ALF transcription elongation factor 4 (Aff4) in Rattus norvegicus

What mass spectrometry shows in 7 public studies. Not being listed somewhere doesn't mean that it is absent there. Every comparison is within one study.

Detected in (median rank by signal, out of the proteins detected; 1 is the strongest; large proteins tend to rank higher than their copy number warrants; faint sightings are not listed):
- INS-1 cells — rank 2500 of 5000 (1 study)
- heart primordium — rank 3600 of 7200 (1 study)
- R28 cells — rank 2800 of 4200 (1 study)
- primitive heart tube — rank 3600 of 7100 (1 study)
- INS-1E cells — rank 4700 of 10000 (1 study)

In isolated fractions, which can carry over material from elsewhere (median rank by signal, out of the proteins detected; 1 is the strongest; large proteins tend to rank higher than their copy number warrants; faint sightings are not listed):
- INS-1E cells, membranes — rank 2200 of 9300 (1 study)

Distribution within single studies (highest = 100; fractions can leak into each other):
- fractions of INS-1E cells: membranes 100, nucleus 63, whole 30, cytoplasm 11

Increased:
- 3 days of differentiation vs undifferentiated myoblasts, in membrane-enriched fraction of rat L6 myoblast cell line differentiated into myotubes: 1.5x (n=3)
- 7-day myotubes vs undifferentiated myoblasts, in membrane-enriched fraction of rat L6 myoblast cell line differentiated into myotubes: 1.7x (n=3)
- iE-DAP with CDX vs iE-DAP alone, in rat alveolar macrophage NR8383 cells: 2.5x (n=4)

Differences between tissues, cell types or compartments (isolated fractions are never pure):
- cytoplasm vs total lysate, in Rattus norvegicus INS-1E cells: 3.5x lower (n=3)
- membrane fraction vs total lysate, in Rattus norvegicus INS-1E cells: 2.7x higher (n=3)
- nucleus vs total lysate, in Rattus norvegicus INS-1E cells: 2x higher (n=3)

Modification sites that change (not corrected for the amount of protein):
- S1042 and/or S1045 phosphorylation (D3ZSX2): hyperosmotic stress vs untreated, in differentiated rat L6 myotubes: 1.8x higher (n=3)